MGP, Matrix Gla protein, Homo sapiens

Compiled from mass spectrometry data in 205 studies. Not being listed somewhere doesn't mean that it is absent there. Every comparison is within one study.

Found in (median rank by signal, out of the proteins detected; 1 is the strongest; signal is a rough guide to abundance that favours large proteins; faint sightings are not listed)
* tooth dentine | no. 8 of 120 (1 study)
* salivary gland stones | no. 16 of 190 (2 studies, 3 to 29)
* aortic valve | no. 79 of 3800 (1 study)
* intervertebral disc | no. 53 of 1400 (1 study)
* vertebral bone | no. 33 of 360 (1 study)
* aortic endothelial cells | no. 260 of 8600 (1 study)
* articular chondrocytes | no. 260 of 7200 (1 study)
* carotid artery | no. 150 of 2200 (1 study)
* cortex-derived Silk-Ovarioids | no. 83 of 580 (1 study)
* articular cartilage | no. 96 of 630 (3 studies, 56 to 99)
* medulla-derived Silk-Ovarioids | no. 100 of 580 (1 study)
* anterior lens capsule | no. 320 of 5500 (1 study)
* arterial media | no. 130 of 670 (1 study)
* cartilage | no. 130 of 620 (1 study)
* liver endothelial cells | no. 510 of 8400 (1 study)
* articular cartilage deep zone | no. 56 of 99 (1 study)
* meninges | no. 320 of 3100 (1 study)
* dental calculus (microbial community with Homo sapiens) | no. 49 of 70 (1 study)
* inner annulus fibrosus | no. 180 of 970 (1 study)
* lens capsule | no. 170 of 680 (2 studies, 160 to 180)
* articular cartilage middle zone | no. 69 of 110 (1 study)
* olfactory mucosa | no. 390 of 3300 (1 study)
* skull bone marrow | no. 440 of 4300 (1 study)
* thoracic aorta | no. 560 of 6800 (1 study)
* sputum | no. 300 of 1900 (2 studies, 200 to 400)
* coronary artery endothelial cells | no. 480 of 4800 (2 studies, 240 to 710)
* brain endothelial cells | no. 680 of 8500 (1 study)
* articular cartilage superficial zone | no. 81 of 120 (1 study)
* blood outgrowth endothelial cells | no. 750 of 8300 (1 study)
* cardiac endothelial cells | no. 770 of 8400 (1 study)
* infrarenal aorta | no. 410 of 2300 (1 study)
* kidney endothelial cells | no. 810 of 8500 (1 study)
* lung endothelial cells | no. 810 of 8500 (1 study)
* endothelial colony forming cells | no. 820 of 8300 (1 study)
* aqueous humor | no. 270 of 890 (4 studies, 120 to 660)
* vertebral bone marrow | no. 270 of 760 (1 study)
* cartilage chondrocytes | no. 570 of 3100 (1 study)
* NP/inner annulus fibrosus | no. 330 of 990 (1 study)
* cerebrospinal fluid | no. 330 of 960 (14 studies, middle half 210 to 490)
* outer annulus fibrosus | no. 410 of 1500 (1 study)
* intervertebral disc (Homo sapiens with Mycobacterium tuberculosis) | no. 400 of 1400 (1 study)
* lung fibroblasts on scaffold | no. 210 of 390 (1 study)
* blood plasma | no. 300 of 750 (6 studies, 270 to 410)
* saliva (microbial community with Homo sapiens) | no. 390 of 1200 (2 studies, 110 to 660)
* carotid atherosclerotic plaque | no. 620 of 3000 (2 studies, 150 to 1100)
* occipital artery | no. 740 of 4200 (1 study)
* buccal epithelial cells | no. 250 of 440 (1 study)
* blood serum | no. 270 of 470 (2 studies)
* vitreous humor | no. 300 of 550 (2 studies, 280 to 310)
* coronary artery | no. 410 of 880 (1 study)
* cardiac fibroblasts | no. 890 of 3900 (1 study)
* saliva | no. 440 of 970 (4 studies, 320 to 640)
* mitral valve | no. 790 of 3000 (1 study)
* sonicate fluid | no. 780 of 2700 (1 study)
* heart | no. 1000 of 4300 (2 studies, 460 to 1600)
* left ventricle myocardium | no. 840 of 2800 (1 study)
* Merkel cell carcinoma xenograft tumor (Homo sapiens with Mus musculus) | no. 1800 of 11000 (1 study)
* T47D cells | no. 1400 of 5900 (3 studies, 760 to 2600)
* umbilical vein endothelial cells | no. 1400 of 5900 (3 studies, 580 to 2800)
* femoral artery | no. 1100 of 3600 (1 study)
* ovary | no. 910 of 2300 (1 study)
* sweat | no. 570 of 900 (1 study)
* urine | no. 960 of 2400 (2 studies, 780 to 1100)
* lung | no. 1600 of 5300 (6 studies, 1000 to 4700)
* kidney | no. 1500 of 4400 (2 studies, 1400 to 1500)
* breast tumor | no. 1100 of 2600 (6 studies, 500 to 2900)
* temporal artery | no. 1400 of 4200 (1 study)
* fibroblastic foci | no. 1200 of 2700 (1 study)
* HUVEC | no. 2100 of 8500 (3 studies, 300 to 2700)
* liver spheroids | no. 1800 of 5900 (1 study)
* lung tumor | no. 2100 of 6800 (2 studies, 1500 to 2700)
* small airway | no. 1400 of 2600 (1 study)
* adrenal gland | no. 2200 of 6900 (2 studies)
* skull | no. 1800 of 4200 (2 studies, 940 to 2700)
* breast | no. 2400 of 7300 (1 study)
* tear fluid | no. 1300 of 2100 (4 studies, 710 to 1700)
* melanoma | no. 2500 of 7300 (3 studies, 880 to 5100)
* left atrial appendage | no. 1400 of 2200 (1 study)
* dermal lymphatic endothelial cells | no. 2100 of 4600 (1 study)
* dental plaque (microbial community with Homo sapiens) | no. 1600 of 2500 (1 study)
* epithelium overlying fibroblastic foci | no. 1700 of 2500 (1 study)
* brown adipocytes | no. 2000 of 3100 (1 study)
* kidney tubules | no. 2600 of 5000 (1 study)
* internal thoracic artery endothelial cells | no. 2000 of 3000 (1 study)
* BT-549 cells | no. 3100 of 7200 (2 studies, 2600 to 3600)
* cardiac microtissue | no. 2200 of 3300 (1 study)
* soleus muscle | no. 2900 of 5800 (1 study)
* honeycomb cyst airway | no. 2300 of 3500 (1 study)
* liver metastasis | no. 3300 of 7000 (1 study)
* coronary artery smooth muscle cells | no. 2500 of 3800 (1 study)
* left ventricle | no. 3100 of 5800 (2 studies, 2100 to 4100)
* myocardium | no. 3200 of 6000 (1 study)
* MDA-MB-468 cells | no. 3800 of 8800 (2 studies, 3700 to 4000)
* medulloblastoma | no. 3800 of 7700 (2 studies, 3500 to 4100)
* left atrium | no. 3200 of 5300 (1 study)
* skin tumor | no. 3700 of 6500 (1 study)
* glioblastoma | no. 4200 of 8300 (2 studies, 3600 to 4800)
* medulloblastoma tumor | no. 4200 of 8300 (1 study)
* MCF7 cells | no. 3900 of 6900 (2 studies, 3800 to 4000)
* kidney tubulointerstitium | no. 4000 of 6800 (1 study)
* CA1 region of hippocampus | no. 3600 of 5300 (1 study)
* interventricular septum | no. 3700 of 5400 (1 study)
* cardiac organoids | no. 4100 of 6600 (1 study)
* valve interstitial cells | no. 4400 of 7600 (1 study)
* MCF7 and T47D cells | no. 4500 of 7400 (1 study)
* kidney cortex | no. 4200 of 6200 (1 study)
* OECM-1 cells | no. 4500 of 6700 (1 study)
* colorectal tumor | no. 5500 of 10000 (1 study)
* D283 Med cells | no. 5400 of 9600 (1 study)
* MDA-MB-231 cells | no. 4700 of 7000 (1 study)
* head and neck squamous cell carcinoma tumor | no. 5400 of 9200 (1 study)

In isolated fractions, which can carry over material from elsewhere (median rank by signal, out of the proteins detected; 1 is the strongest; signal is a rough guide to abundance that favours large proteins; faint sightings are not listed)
* articular cartilage explants, culture medium | no. 20 of 460 (1 study)
* salivary pellicle, 3-min pellicle | no. 37 of 350 (1 study)
* T-47D cells, extracellular vesicles | no. 61 of 690 (1 study)
* brain microvascular endothelial cells, extracellular vesicles | no. 150 of 1500 (1 study)
* endothelial cell-pericyte junctions, cell-cell junctions | no. 100 of 630 (1 study)
* salivary pellicle, pellicle | no. 91 of 450 (1 study)
* engineered vascular tissue, ECM-enriched extract (guanidine) | no. 550 of 7800 (1 study)
* blood plasma, depleted of abundant proteins | no. 340 of 2600 (4 studies, 110 to 480)
* blood plasma, extracellular vesicles | no. 220 of 870 (2 studies, 200 to 240)
* aortic valve, core matrisome extract | no. 210 of 740 (1 study)
* cerebrospinal fluid, extracellular vesicles | no. 280 of 1300 (1 study)
* urine, extracellular vesicles | no. 420 of 2800 (2 studies, 280 to 560)
* breast cancer cell lines, culture medium | no. 320 of 1500 (1 study)
* MCF7 cells, extracellular vesicles | no. 440 of 2600 (1 study)
* amniotic fluid, extracellular vesicles | no. 580 of 3400 (1 study)
* aorta, whole extract | no. 520 of 2000 (1 study)
* engineered vascular tissue, soluble extract | no. 2000 of 8100 (1 study)

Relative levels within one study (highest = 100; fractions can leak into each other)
* breast cancer cell lines 100, autonomic ganglia cancer cell lines 23, soft tissue cancer cell lines 22, skin cancer cell lines 14, down to lung cancer cell lines 5
* HCC1187 cells 100, HCC70 cells 33, HCC1569 cells 31, LCC2 cells 27, down to MCF7 cells 11
* T47D cells 100, HCC38 cells 53, HCC1143 cells 20, MDA-MB-157 cells 16, down to SUM149PT cells 8
* HCC2157 cells 100, HCC1937 cells 62, MDA-MB-468 cells 57, BT-549 cells 27, down to SUM185PE cells 14
* SK-N-AS cells 100
* skull 100, pelvis 20
* SNU-182 cells 100, SNU-387 cells 61
* SNU-182 cells 100, SNU-387 cells 60
* fractions of blood plasma: extracellular vesicles 100, depleted of abundant proteins 9
* fractions of aorta: whole extract 100, anion exchange late peak 54, heparin cation exchange peak 39

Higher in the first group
* albumin-depleted amniotic fluid from pregnant women | about 31-33 weeks vs about 20 weeks of gestation | 1.9x (n=7)
* albumin-depleted amniotic fluid from pregnant women | about 31-33 weeks vs about 26 weeks of gestation | 1.6x (n=7)
* extracellular vesicles isolated from human amniotic fluid | term vs second trimester gestation | 4.6x (n=6)
* human ASC/TERT1 adipose-derived mesenchymal stem cells carrying an empty vector | osteogenic induction for 14 days vs growth medium (day 0), mock control cells | quantified only in mock day 14 (n=3)
* blood plasma of women with a live birth after infertility | third trimester vs first trimester, unassisted conception | 14x (n=4)
* human BT-474 breast cancer cells | trastuzumab-resistant vs parental | 2.2x
* adipocytes differentiated in culture from stromal vascular fraction cells of human subcutaneous adipose tissue | rosiglitazone vs solvent control | 3.2x (n=7)
* human EW-22 Ewing sarcoma cells with doxycycline-inducible EWSR1-FLI1 shRNA | doxycycline-induced EWSR1-FLI1 knockdown vs untreated | 7.9x (n=3)
* laser-microdissected epithelial cells from human fallopian tube lesions and high-grade serous carcinoma | invasive carcinoma vs FOXJ1-negative epithelium | 2x (n=6)
* left ventricular myocardial tissue of human adults | aortic valve stenosis vs mitral valve regurgitation | 2x (n=17)
* conditioned medium of human LX-2 hepatic stellate cell line | TGF-β1 vs untreated | 2.4x (n=4)
* human MCF-7 breast cancer cells | FGF2 (24 h) vs control | quantified only in FGF2 24 h (n=3)
* human MCF-7 breast cancer cells | FGF4 (24 h) vs control | quantified only in FGF4 24 h (n=3)
* laser-microdissected cells from formalin-fixed prostate tissue of a patient with signet ring cell carcinoma | signet ring carcinoma cells vs non-cancerous epithelial cells | 4.6x (n=3)
* patient-derived organoids from metastatic prostate cancer (line B110L) | olaparib plus abiraterone vs olaparib alone (24 h) | 1.6x (n=2)
* in vitro differentiated human SGBS adipocytes | 10 µM TBBPS vs DMSO (8 days) | 2.4x (n=4)
* in vitro differentiated human SGBS adipocytes | 10 µM TCBPA vs DMSO (8 days) | 2x (n=4)
* in vitro differentiated human SGBS adipocytes | 10 µM TCBPS vs DMSO (8 days) | 3.1x (n=4)
* human SH-SY5Y neuroblastoma cells | FT671 vs DMSO, undifferentiated | 11x (n=3)
* human SH-SY5Y neuroblastoma cells | retinoic acid in 10% FBS for 6 days vs undifferentiated | quantified only in high RA d6 (n=3)
* human SH-SY5Y neuroblastoma cells | retinoic acid then retinoic acid plus TPA in 10% FBS for 6 days vs undifferentiated | quantified only in high RA/TPA d6 (n=3)
* human SH-SY5Y neuroblastoma cells | differentiation for 10 days vs undifferentiated, wild type | 8.4x (n=3)
* human T47D breast cancer cells | FGF3 for 72 h vs untreated, wild type | 1.8x (n=3)
* human TC-32 Ewing sarcoma cells with doxycycline-inducible EWSR1-FLI1 shRNA | doxycycline-induced EWSR1-FLI1 knockdown vs untreated | 2.6x (n=3)
* decalcified lumbar vertebral cancellous bone from human cadavers | osteoblastic vs osteolytic prostate cancer bone metastasis | 1.7x (n=14)

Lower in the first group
* adrenal gland tissue from children | adrenocortical tumour vs normal adrenal tissue | 2x (n=32)
* concentrated conditioned medium of human bone marrow-derived multipotent stromal cells cultured in serum-free medium | CHIR99021 vs untreated | 2.6x (n=4)
* concentrated conditioned medium of human bone marrow-derived multipotent stromal cells cultured in serum-free medium | IFN-gamma vs untreated | 1.9x (n=4)
* concentrated conditioned medium of human bone marrow-derived multipotent stromal cells cultured in serum-free medium | CHIR99021 plus IFN-gamma vs untreated | 2.5x (n=4)
* extracellular vesicles released by primary human brain microvascular endothelial cells grown in culture | 50 µM morphine (24 h) vs untreated | 1.8x (n=3)
* surgically resected breast tissue from patients with triple-negative breast cancer | triple-negative breast tumor vs matched adjacent non-tumor tissue | 2.3x (n=9)
* infrarenal abdominal aorta tissue from human adults | aneurysm tissue without thrombus vs control aorta | 5.5x (n=5)
* primary human kidney proximal tubular epithelial cells (hTECs) expanded in culture | TGF-β for 48 h (samples labelled tgfb_1ug) vs untreated | 1.3x (n=3)
* primary human kidney proximal tubular epithelial cells (hTECs) expanded in culture | TGF-β for 48 h (samples labelled tgfb_2ug) vs untreated | 1.4x (n=3)
* lung tissue of non-small cell lung cancer patients | lung tumor vs normal tumor-adjacent tissue | 2x (n=25)
* airway cells laser-microdissected from human lung tissue sections | fibrotic honeycomb airways vs non-fibrotic control airways | 2.3x (n=6)
* early-stage non-small cell lung cancer tumours | large cell carcinoma vs adenocarcinoma | 1.7x (n=22)
* human LX2 hepatic stellate cells | A-83-01 vs no inhibitor, both with TGFb | 3.1x (n=3)
* human LX2 hepatic stellate cells | 25% cell-free amniotic fluid vs none, both with TGFb | 3.4x (n=3)
* human MCF7 breast cancer cells | co-culture with MDA-MB-231 cells (24 h, Transwell) vs culture alone | 1.3x (n=3)
* human MCF7 breast cancer cells | long-term estrogen-deprived (LTED) vs parental, both serum-starved and unstimulated | quantified only in parental 0 min (n=3)
* human MCF7 breast cancer cells | tamoxifen-resistant (TAMR) vs parental, both serum-starved and unstimulated | quantified only in parental 0 min (n=3)
* human MCF7 breast cancer cells | long-term estrogen-deprived (LTED) cells in their own estrogen-free medium vs parental cells in normal medium | quantified only in parental (n=3)
* sonicate fluid from arthroplasty components removed at revision surgery from people | periprosthetic joint infection vs non-infectious arthroplasty failure | 2.5x (n=24)
* human umbilical vein endothelial cells (HUVEC) cultured under flow or static conditions | laminar shear stress vs static | 3.2x (n=4)
* human umbilical vein endothelial cells (HUVEC) cultured under flow or static conditions | laminar vs oscillatory shear stress | 2.6x (n=4)
* human VCaP prostate cancer cells | apalutamide vs vehicle control | 3.3x (n=2)
* tissue-engineered human veins | reconditioning with whole blood vs decellularized | 2.4x (n=15)

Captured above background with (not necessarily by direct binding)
* engineered vascular tissues (fibrin-based 3D hydrogels) from primary human aortic smooth muscle cells, deglycosylated | guanidine-extracted ECM-enriched fraction vs tissue lysis buffer soluble fraction | 5.4x (n=7)

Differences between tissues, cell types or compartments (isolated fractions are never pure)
* guanidine-HCl extracts of thoracic aortic aneurysm tissue from patients | anion exchange late peak vs protein extract | 3.1x lower (n=3)
* guanidine-HCl extracts of thoracic aortic aneurysm tissue from patients | anion exchange late peak vs early peak | 3.7x lower (n=3)
* guanidine-HCl extracts of thoracic aortic aneurysm tissue from patients | heparin cation exchange peak vs protein extract | 2.5x lower (n=4)
* extracellular vesicles isolated by density gradient from postmortem brain tissue of individuals with Alzheimer's disease | density fraction 7 (mitochondria-enriched EVs) vs fraction 4 (endo-lysosomal-enriched EVs) | 2.3x higher (n=8)
* laser-microdissected formalin-fixed paraffin-embedded lung sections from people with idiopathic pulmonary fibrosis | blood vessels vs alveoli | 9.3x higher (n=3)
* Homo sapiens | skull vs pelvis | 4.9x higher (n=15)
* Homo sapiens | skull vs vertebra | 11x higher (n=15)
* Homo sapiens | subacromial bursa vs supraspinatus tendon | 2.9x lower (n=7)